## ALDH5A1 (Succinate-semialdehyde dehydrogenase), Bos taurus

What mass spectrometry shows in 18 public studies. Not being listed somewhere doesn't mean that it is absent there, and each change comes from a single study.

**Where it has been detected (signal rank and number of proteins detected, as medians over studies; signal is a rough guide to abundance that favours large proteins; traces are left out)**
- cerebral cortex	no. 180 of 1200 (1 study)
- kidney	no. 440 of 5200 (1 study)
- arcuate nucleus	no. 400 of 4300 (1 study)
- anterior pituitary	no. 580 of 3800 (1 study)
- sperm	no. 820 of 2100 (2 studies, 740 to 900)
- blastocyst	no. 1100 of 2300 (1 study)
- rumen epithelium	no. 1300 of 3000 (1 study)
- endometrial epithelial cells	no. 1100 of 1700 (1 study)
- submandibular gland	no. 1700 of 3100 (1 study)
- cumulus cells	no. 1400 of 2100 (1 study)
- granulosa cells	no. 2000 of 4100 (1 study)
- myoblasts	no. 2300 of 4800 (1 study)
- MDBK cells (Bos taurus with Caprine alphaherpesvirus 1)	no. 2000 of 3100 (1 study)
- MDBK cells	no. 2000 of 3100 (1 study)
- testis	no. 2500 of 4400 (1 study)

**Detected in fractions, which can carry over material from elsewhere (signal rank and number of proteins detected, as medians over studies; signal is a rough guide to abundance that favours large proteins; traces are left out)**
- rod outer segments, membranes	no. 200 of 2900 (1 study)
- heart, mitochondria	no. 280 of 3500 (1 study)

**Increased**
- corpus luteum of German Fleckvieh dairy cows; pregnancy month >7 vs month 1-2: 2.2× (n=8)
- primary bovine myoblast lines derived from skeletal muscle and expanded in culture; conventional differentiation medium vs undifferentiated myoblasts in myoblast medium: 1.4× (n=2)